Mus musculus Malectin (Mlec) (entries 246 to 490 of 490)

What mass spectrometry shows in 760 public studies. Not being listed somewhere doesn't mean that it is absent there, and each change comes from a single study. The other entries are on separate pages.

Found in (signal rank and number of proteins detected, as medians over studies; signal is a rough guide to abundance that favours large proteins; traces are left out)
  colon crypt stem cells	#890 of 1600 (1 study)
  bone marrow-derived macrophages (Mus musculus with Mycobacterium avium)	#1000 of 2100 (1 study)
  circle of Willis	#1400 of 4000 (1 study)
  splenic CD4+ T cells	#920 of 1700 (1 study)
  lung	#1600 of 5000 (21 studies, middle half 1300 to 2100)
  EpH4 cells	#950 of 1800 (1 study)
  hypothalamus	#1800 of 6200 (6 studies, 1100 to 2300)
  MH22a cells	#1800 of 6300 (1 study)
  primary neurons	#2200 of 9200 (1 study)
  pre-B cells	#1200 of 3000 (2 studies, 1100 to 1400)
  immortalized bone marrow-derived macrophages	#1600 of 5100 (3 studies, 1600 to 2500)
  hippocampal CA pyramidal cell layer	#1400 of 3800 (1 study)
  triceps brachii muscle	#1000 of 2000 (1 study)
  immortalized macrophages	#1600 of 4900 (1 study)
  AML12 cells	#1500 of 4100 (3 studies, 1300 to 2000)
  full-grown oocytes	#1300 of 3200 (2 studies, 1300 to 1400)
  brain	#1800 of 5600 (37 studies, middle half 1500 to 2100)
  spinal cord	#1700 of 5300 (2 studies, 1200 to 2300)
  macrophages	#1800 of 5500 (2 studies, 1400 to 2200)
  spermatogonia	#1900 of 5900 (2 studies, 1400 to 2300)
  neural retina	#1800 of 5300 (1 study)
  rectus femoris muscle	#1300 of 2700 (1 study)
  skin	#1300 of 2600 (4 studies, 1200 to 1300)
  hematopoietic stem cells	#970 of 1500 (3 studies, 560 to 1900)
  cerebral cortex	#2000 of 6300 (11 studies, middle half 1900 to 2400)
  cultured hippocampal neurons	#1700 of 4400 (1 study)
  urine	#1100 of 2000 (1 study)
  Pfa1 cells	#1600 of 4100 (1 study)
  reprogrammed hepatocytes	#1500 of 3800 (1 study)
  activated CD4+ T cells	#1700 of 4600 (2 studies, 1200 to 2200)
  hippocampus	#1800 of 4800 (31 studies, middle half 1500 to 2200)
  activated splenocytes	#1800 of 5000 (1 study)
  pluripotent stem cells	#2100 of 7000 (1 study)
  aortic arch	#1100 of 1700 (1 study)
  colon (Mus musculus with Citrobacter rodentium)	#1800 of 4700 (1 study)
  blastocyst	#1700 of 4300 (4 studies, 1000 to 3000)
  CLU177 cells	#1700 of 4100 (1 study)
  cortex	#1900 of 5400 (2 studies, 1300 to 2600)
  primary myoblasts	#1900 of 5000 (2 studies, 740 to 3000)
  heart	#1700 of 4300 (22 studies, middle half 1500 to 2000)
  striatum	#2100 of 6100 (6 studies, 2000 to 3000)
  retina	#1800 of 4800 (7 studies, 1000 to 2300)
  right atrium	#2000 of 5500 (2 studies, 1500 to 2400)
  monocytic MDSCs	#1200 of 1900 (1 study)
  tibialis anterior muscle	#1200 of 2000 (3 studies, 1000 to 1200)
  frontal cortex	#2000 of 5400 (2 studies, 1700 to 2300)
  MPC3 cells	#1400 of 2500 (1 study)
  synovial fluid	#1300 of 2000 (1 study)
  soleus muscle	#2000 of 4800 (5 studies, 990 to 2700)
  lens fiber cells	#1400 of 2300 (1 study)
  left atrium	#2100 of 5300 (2 studies, 1700 to 2600)
  oocytes and preimplantation embryos	#1500 of 2600 (1 study)
  Pfa1 embryonic fibroblasts	#1600 of 2800 (1 study)
  pancreatic ductal adenocarcinoma xenograft (Homo sapiens with Mus musculus)	#1600 of 2800 (1 study)
  TtT/GF cells	#1300 of 2000 (1 study)
  saliva	#1600 of 2700 (1 study)
  aortic root	#1500 of 2400 (1 study)
  corpus callosum	#2200 of 5100 (2 studies, 1700 to 2600)
  dentate gyrus	#1900 of 3800 (2 studies, 1300 to 2500)
  mini-oocytes	#2400 of 6000 (1 study)
  gastruloids	#2300 of 5000 (1 study)
  neocortex	#2300 of 5100 (1 study)
  dentate gyrus granule cell layer	#2000 of 3700 (1 study)
  right ventricle	#2300 of 4900 (3 studies, 1900 to 2900)
  spermatocytes	#2800 of 7000 (1 study)
  ventral tegmental area	#1900 of 3200 (1 study)
  retinal progenitor cells	#2400 of 4700 (1 study)
  heart infarct border zone	#1900 of 2900 (1 study)
  muscle-tendon junction	#2000 of 3400 (1 study)
  olfactory bulb	#2600 of 5200 (2 studies, 2300 to 2800)
  liver sinusoidal endothelial cells	#3000 of 6500 (1 study)
  kidney medullary cells	#2400 of 4200 (1 study)
  induced regulatory T cells	#2300 of 3800 (1 study)
  left ventricle	#2600 of 4900 (4 studies, 1800 to 3200)
  cortical neurons (Mus musculus with West Nile virus)	#2700 of 4800 (1 study)
  mIMCD-3 cells	#2800 of 5100 (2 studies, 2000 to 3700)
  iKras PDAC cells	#3000 of 5100 (1 study)
  bEnd.3 cells	#3500 of 5300 (2 studies, 3300 to 3600)

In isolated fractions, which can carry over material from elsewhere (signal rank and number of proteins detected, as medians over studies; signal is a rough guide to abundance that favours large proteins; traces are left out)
  bone marrow, membranes	#280 of 8500 (1 study)
  pancreas, soluble fraction	#220 of 4000 (1 study)
  GT1-7 cells, mitochondria	#200 of 3400 (1 study)
  adipocytes, extracellular vesicles	#170 of 1800 (1 study)
  neocortex, polysomes	#200 of 2000 (1 study)
  GT1-7 cells, light organelle pellet	#270 of 3500 (1 study)
  kidney, integral membranes	#200 of 1700 (1 study)
  splenic dendritic cells, intracellular compartment	#180 of 1500 (1 study)
  intestine, integral membranes	#220 of 1900 (1 study)
  spleen, integral membranes	#240 of 2200 (1 study)
  brain microvessels, microvascular fragments	#540 of 9100 (1 study)
  bone marrow-derived dendritic cells, phagosomes	#290 of 2300 (1 study)
  mesothelial cells, membranes	#480 of 6000 (1 study)
  skeletal muscle, soluble fraction	#350 of 3100 (1 study)
  brain, extracellular vesicles	#330 of 2100 (1 study)
  B16-F10 cells, protein aggregates	#280 of 1400 (1 study)
  lung, extracellular vesicles	#400 of 2600 (1 study)
  gonadal white adipocytes, culture medium	#670 of 6900 (1 study)
  embryonic fibroblasts, membranes	#510 of 3700 (1 study)
  kidney, extracted fraction	#410 of 2300 (1 study)
  skeletal muscle, integral membranes	#300 of 1100 (1 study)
  placenta, extracellular vesicles	#330 of 1200 (1 study)
  splenic dendritic cells, plasma membrane	#340 of 1400 (1 study)
  C2C12 cells, cytoplasm	#780 of 6900 (1 study)
  intestinal organoids, mitochondria	#500 of 2700 (1 study)
  neocortex, 80S ribosomes	#470 of 2200 (1 study)
  C2C12 cells, nucleus	#760 of 5800 (1 study)
  brain, pericentric heterochromatin	#540 of 2800 (1 study)
  bone marrow-derived macrophages, phagosomes	#490 of 2100 (1 study)
  J774 macrophages, light membranes	#600 of 3100 (1 study)
  RAW264.7 cells, phagosomes	#580 of 2800 (1 study)
  tail tendon, soluble fraction	#570 of 2600 (1 study)
  lung, integral membranes	#520 of 2200 (1 study)
  urinary bladder, integral membranes	#480 of 1800 (1 study)
  liver, mitochondria	#570 of 2600 (2 studies, 530 to 610)
  pluripotent stem cells, chromatin	#870 of 5600 (1 study)
  primary myoblasts, cytoplasm	#730 of 3800 (1 study)
  induced regulatory T cells, cell surface	#580 of 2400 (1 study)
  primary hepatocytes, insoluble fraction	#560 of 2200 (1 study)
  brown adipocytes, mitochondria	#700 of 3200 (1 study)
  liver, cytoplasm	#1000 of 6600 (1 study)
  dental epithelium, nucleus	#570 of 2000 (1 study)
  brown adipose tissue, mitochondria	#860 of 4300 (1 study)
  spinal cord, insoluble fraction	#840 of 3800 (1 study)
  gastrocnemius muscle, soluble fraction	#900 of 4300 (1 study)
  inferior colliculus, synaptosome-enriched P2 fraction	#980 of 4700 (1 study)
  brain, synaptic vesicles	#810 of 3100 (1 study)
  kidney, nuclear extract	#1300 of 7200 (1 study)
  small intestinal epithelial cells, membranes	#1300 of 6400 (1 study)
  liver, membranes	#960 of 3500 (1 study)
  heart, membranes	#1200 of 4900 (1 study)
  liver, post-nuclear supernatant	#1100 of 3800 (1 study)
  embryonic stem cells, nucleus	#1500 of 6700 (1 study)
  hippocampus, synaptosomes	#1300 of 4800 (3 studies, 730 to 1700)
  liver, nuclear extract	#1500 of 6500 (1 study)
  cortical neuron soma, soma	#1500 of 5800 (1 study)
  cerebral cortex, synaptosomes	#1700 of 6400 (2 studies, 1200 to 2100)
  cerebral cortex, synaptoneurosomes	#1900 of 8600 (1 study)
  bone marrow, cytoplasm	#2100 of 7300 (1 study)
  lung, nuclear extract	#2200 of 7400 (1 study)

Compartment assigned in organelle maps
  endoplasmic reticulum and golgi apparatus	E14TG2a cells
  endoplasmic reticulum	cortical neurons

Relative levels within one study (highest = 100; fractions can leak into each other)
  right atrium 100, left atrium 88, right ventricle 38, left ventricle 24
  kidney 100, liver 58, brain 27
  intestinal crypt (Paneth cell-enriched) 100, intestinal smooth muscle 49, intestinal villus 40
  kidney 100, lung 40, spleen 32, thymus 21
  4-cell embryo 100, late 2-cell embryo 89, MII oocytes 87, late 1-cell embryo 79, down to blastocyst 43
  tendon 100, muscle-tendon junction 24, skeletal muscle 19
  microglia 100, cultured microglia 75, BV-2 cells 18
  kidney 100, liver 52, brain 26
  small intestine 100, kidney 31, gonadal adipose tissue 27, stomach 23, down to heart 7
  dorsal root ganglion 100, sciatic nerve 61, dorsal spinal cord 39, paw skin 21
  fractions of neural stem cells: nucleus 100, whole 61, cytosol 12
  fractions of 4T1 cells: motile vesicles 100, 2800 g pellet 66, blebbisomes 28, large extracellular vesicles 18, down to small extracellular vesicles 2

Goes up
  obese vs lean mice, ultracentrifugation-isolated AdEVs — adipocyte-derived extracellular vesicles from epididymal white adipose tissue of male C57BL/6J mice, isolated by ultracentrifugation — 2.4x (n=4)
  obese vs lean mice, SEC-isolated AdEVs — adipocyte-derived extracellular vesicles from epididymal white adipose tissue of male C57BL/6J mice, isolated by size-exclusion chromatography — 2.1x (n=4)
  high-fat diet vs regular chow diet, 6 months — aorta of Ldlr-deficient mice — 2.4x (n=4)
  lysolecithin lesion at 14 dpi vs no injection — corpus callosum of mice — 1.5x (n=5)
  CYLD-deficient vs wild-type, day 3 of reprogramming — mouse embryonic fibroblasts and early iPSC colonies during reprogramming with Yamanaka factors — 2.3x (n=3)
  CYLD-deficient vs wild-type, day 4 of reprogramming — mouse embryonic fibroblasts and early iPSC colonies during reprogramming with Yamanaka factors — 1.6x (n=3)
  2i + LIF medium vs serum + LIF medium — 46C mouse embryonic stem cells — 1.8x (n=2)
  hypoxia (10% O2) 48 h vs normoxia — mouse HL-1 cardiomyocyte cells — 2x (n=3)
  Apc/Smad4 intestinal cancer cachexia vs wild-type littermates, males — liver of C57BL/6N-background mice — 1.3x (n=2)
  hepatocyte Tsc1 knockout with RagA GTP vs wild type — livers of adult female mice after 24 h fasting — 1.9x (n=4)
  bleomycin-induced fibrosis at day 28 vs healthy day 0 — lung tissue of mice — 1.7x (n=4)
  bleomycin vs saline, in Vcan heterozygous mice — lung tissue of mice — 1.9x (n=3)
  IL-4 and IL-33 vs untreated — cultured primary mouse mast cells — 1.5x (n=4)
  IgE, IL-4 and IL-33 vs untreated — cultured primary mouse mast cells — 2.4x (n=4)
  day 21 vs day 7 of osteogenic differentiation — matrix vesicles isolated from extracellular matrix of MC3T3-E1 mouse osteoblast cultures — 1.6x (n=3)
  postnatal day 15 vs day 10 — oocytes isolated from mouse ovaries — 1.8x (n=6)
  beta-cell Atg7 knockout vs littermate control — islets of Langerhans from young adult mice — 1.4x (n=3)
  Pkp2 conditional knockout vs control — right ventricle of mice — 1.7x (n=5)
  skin incision vs sham — skin of mice — 1.5x (n=3)
  zygotene vs leptotene spermatocytes — sorted male germ cells from mouse testis — 2.4x (n=3)
  glutamatergic neuron-specific Fbxo7 knockout vs wild type — synaptic membrane fraction from striatum of mice — 1.7x (n=3)

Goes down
  trametinib plus nintedanib (3 days) vs untreated — secreted proteins in concentrated culture supernatant of mouse 9091 pancreatic cancer cells — 1.6x (n=3)
  anti-IgM + anti-CD40 (40 h) vs naive — B cells purified from lymph nodes of adult C57BL/6 mice — 1.6x (n=3)
  anti-IgM + anti-CD40 + IL-4 (40 h) vs naive — B cells purified from lymph nodes of adult C57BL/6 mice — 1.5x (n=3)
  anti-IgM + IL-4 (40 h) vs naive — B cells purified from lymph nodes of adult C57BL/6 mice — 1.6x (n=3)
  blastocyst vs full-grown oocyte — blastocysts from C57BL/6J female x PWK/PhJ male mice, cultured in vitro from 8-cell embryos vs full-grown oocytes of C57BL/6J female mice — 1.9x (n=2)
  CD3/CD28 stimulation for 48 h vs not stimulated, Foxk1 knockout — CD8+ T cells from wild-type mice — 1.7x (n=4)
  24 h of epiblast-like cell induction vs untreated — mouse embryonic stem cells (E14TG2a) differentiated towards epiblast-like cells — 1.6x (n=4)
  48 h of epiblast-like cell induction vs untreated — mouse embryonic stem cells (E14TG2a) differentiated towards epiblast-like cells — 2.6x (n=4)
  72 h of epiblast-like cell induction vs untreated — mouse embryonic stem cells (E14TG2a) differentiated towards epiblast-like cells — 2.9x (n=4)
  serum/LIF steady state vs 2iL ground state — mouse E14Tg2a embryonic stem cells — 2x (n=3)
  epiblast-like stem cells (72 h) vs 2iL ground state — mouse E14Tg2a embryonic stem cells — 2.6x (n=3)
  2iL to serum/LIF for 3 days vs 2iL — mouse E14Tg2a embryonic stem cells — 2.6x (n=3)
  2iL to serum/LIF for 7 days vs 2iL — mouse E14Tg2a embryonic stem cells — 2.3x (n=3)
  epiblast-like cells (48 h differentiation) vs naive embryonic stem cells, both wild type — epiblast-like cells differentiated for 48 h from mouse J1 embryonic stem cells vs naive mouse J1 embryonic stem cells cultured in 2i/LIF — 2x (n=3)
  COX10 knockout vs wild type — gastrocnemius muscle of adult male mice — 2.4x (n=3)
  medium from Atg7 knockout adipocytes vs medium from wild type adipocytes, both on high-fat diet — medium conditioned for 24 h by gonadal white adipose tissue adipocytes from high-fat-diet-fed mice — 1.9x (n=4)
  unilateral ureteral obstruction vs sham operation — kidney of adult mice — 2.1x (n=5)
  AML1-ETO-driven vs MLL-AF9-driven leukemia — leukemia stem cell-enriched GFP+Kit+ bone marrow cells from mice transplanted with LSK cells transduced with an oncogene — 2.1x (n=4)
  Ndufs4 knockout vs non-targeting control — allograft tumors of mouse melanoma cells grown in C57BL/6 mice — 1.5x (n=4)
  4F mini-oocytes (day 21) vs in vivo fully grown oocytes — oocyte-like cells (mini-oocytes) induced in culture from mouse embryonic stem cells vs fully grown oocytes collected from ovaries of mice — 2.5x (n=3)
  8F mini-oocytes (day 21) vs in vivo fully grown oocytes — oocyte-like cells (mini-oocytes) induced in culture from mouse embryonic stem cells vs fully grown oocytes collected from ovaries of mice — 3.3x (n=3)
  valinomycin with oleic acid vs valinomycin alone — mouse NIH-3T3 fibroblasts — 1.7x (n=3)
  14-week-old vs 4-week-old females — sciatic nerve of C57BL/6J mice — 1.5x (n=3)

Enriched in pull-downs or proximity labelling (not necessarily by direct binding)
  astrocyte TurboID endfoot pull-down vs tdTomato control pull-down, both PBS-injected — streptavidin pull-downs of biotinylated proteins from isolated cortical blood vessels of adult mice with astrocyte-specific AAV expression — quantified only in TurboID PBS (n=3)
  astrocyte TurboID endfoot pull-down vs tdTomato control pull-down, both LPS-injected — streptavidin pull-downs of biotinylated proteins from isolated cortical blood vessels of adult mice with astrocyte-specific AAV expression — quantified only in TurboID LPS (n=3)
  TurboID-expressing cells vs untransduced cells, both with biotin and PBS — streptavidin pull-downs of biotinylated proteins from BV-2 mouse microglia expressing TurboID alone vs streptavidin pull-downs of biotinylated proteins from untransduced BV-2 mouse microglia — quantified only in TurboID PBS (n=3)
  CD5-OST pull-down vs wild-type control pull-down, not stimulated — Strep-Tactin pull-downs from short-term expanded primary CD4+ T cells of mice — 8.7x (n=3)
  CD5-OST pull-down vs wild-type control pull-down, anti-CD3 and anti-CD4 stimulation for 30 s — Strep-Tactin pull-downs from short-term expanded primary CD4+ T cells of mice — 16x (n=3)
  CD5-OST pull-down vs wild-type control pull-down, anti-CD3 and anti-CD4 stimulation for 120 s — Strep-Tactin pull-downs from short-term expanded primary CD4+ T cells of mice — 9.1x (n=3)
  CD5-OST pull-down vs wild-type control pull-down, anti-CD3 and anti-CD4 stimulation for 300 s — Strep-Tactin pull-downs from short-term expanded primary CD4+ T cells of mice — 9.1x (n=3)
  CD5-OST pull-down vs wild-type control pull-down, pervanadate for 300 s — Strep-Tactin pull-downs from short-term expanded primary CD4+ T cells of mice — 11x (n=3)
  10 µM sterculic acid vs vehicle, no LPS — streptavidin pull-downs of biotin-tetrazine clicked proteins from mouse DC2.4 dendritic cells — 2.6x (n=3)
  10 µM sterculic acid vs vehicle, both after 100 ng/mL LPS for 24 h — streptavidin pull-downs of biotin-tetrazine clicked proteins from mouse DC2.4 dendritic cells — 2.6x (n=3)
  TurboID pull-down vs general negative control — TurboID streptavidin pull-downs from mouse embryonic fibroblast cells — 2.8x (n=5)
  hydroxylamine-treated vs no-hydroxylamine control, untreated cells — acyl-biotin exchange pull-downs from immortalized mouse bone marrow-derived macrophages — 37x (n=3)
  hydroxylamine-treated vs no-hydroxylamine control, LPS-stimulated cells — acyl-biotin exchange pull-downs from immortalized mouse bone marrow-derived macrophages — 54x (n=3)
  photocatalyst CAT-S labeling vs no-catalyst control — streptavidin pull-downs of mitochondrial proximity-labeled proteins from dissociated kidney cells of healthy C57BL/6 mice — 2.1x (n=3)
  RACK2 pull-down vs beads without RACK2 — pull-downs with avidin beads from mouse liver lysate — 3x (n=2)
  ZDHHC20 Y181G vs wild-type ZDHHC20, both with C18-Bz palmitate probe — probe-labelled protein pull-downs from mouse PDA530 Met pancreatic cancer cells overexpressing ZDHHC20 — quantified only in Y181G ZDHHC20 (n=4)
  B2 SINE 5' fragment RNA pull-down vs biotin-only pull-down — sciatic nerve axoplasm of mice, pulled down with biotinylated RNA — 5.4x (n=3)
  B2 SINE 3' fragment RNA pull-down vs biotin-only pull-down — sciatic nerve axoplasm of mice, pulled down with biotinylated RNA — 4.3x (n=3)
  FLAG knock-in pull-down vs control pull-down — anti-FLAG pull-downs from testis of adult mice — 7.5x (n=2)

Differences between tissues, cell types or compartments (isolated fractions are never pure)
  MoVes vs small EVs — extracellular vesicles from mouse 4T1 breast cancer cells — 70x higher (n=3)
  MoVes vs large EVs — extracellular vesicles from mouse 4T1 breast cancer cells — 4.7x higher (n=3)
  brain capillary fraction vs whole brain lysate — Mus musculus — 1.8x higher (n=4)
  isolated brain endothelial cells vs full brain tissue — Mus musculus — 2.1x higher (n=4)
  secretory progenitors and deep crypt secretory cells vs stem cells — Mus musculus — 1.9x higher (n=3)
  GFP-positive interneurons vs GFP-negative cells, both sham — Mus musculus — 1.7x lower (n=6)
  dentate gyrus granule cells vs CA pyramidal cells — Mus musculus — 1.7x lower (n=2)
  dorsal spinal cord vs dorsal root ganglia — Mus musculus — 2.5x lower (n=6)
  crypt region (Paneth cell-enriched) vs villi — laser-capture microdissected regions of mouse small intestine — 2.5x higher (n=3)
  crypt region (Paneth cell-enriched) vs smooth muscle — laser-capture microdissected regions of mouse small intestine — 1.9x higher (n=3)
  kidney vs brain — Mus musculus — 3.7x higher (n=2)
  kidney vs brain — Mus musculus — 3.8x higher (n=2)
  kidney vs liver, ZT10 — Mus musculus nuclear extract — 1.8x higher (n=3)
  left atrium vs left ventricle — heart tissue of mice — 3.3x higher (n=3)
  liver vs kidney — Mus musculus — 1.4x lower (n=4)
  liver vs brain — Mus musculus — 2.2x higher (n=2)
  liver vs brain — Mus musculus — 2x higher (n=2)
  lung vs kidney — Mus musculus — 2.9x lower (n=3)
  lung vs liver — Mus musculus membranes — 2.9x higher (n=3)
  nucleus vs cytosol — mouse neural stem cells — 7.3x higher (n=4)
  sorted mast cells vs total peritoneal exudate cells — Mus musculus — 2.6x higher (n=6)
  pDC vs cDC2 — Mus musculus — 1.7x higher (n=4)
  preCFU-E vs preMegE, both wild type — Mus musculus — 2x lower (n=3)
  right atrium vs right ventricle — heart tissue of mice — 2.4x higher (n=3)
  TIS vs parental cell lysate — Mus musculus T-cell blasts — 1.7x lower (n=3)
  exosomes vs parental cell lysate — Mus musculus T-cell blasts — 2.1x lower (n=3)
  TIS vs parental cell lysate — Mus musculus T-cell blasts — 4.6x lower (n=3)
  tendon vs central muscle — soleus muscle of mice, dissected into parts — 5.2x higher (n=4)
  tendon vs muscle-tendon junction — soleus muscle of mice, dissected into parts — 3.6x higher (n=4)
  thymus vs spleen — Mus musculus — 1.7x lower (n=3)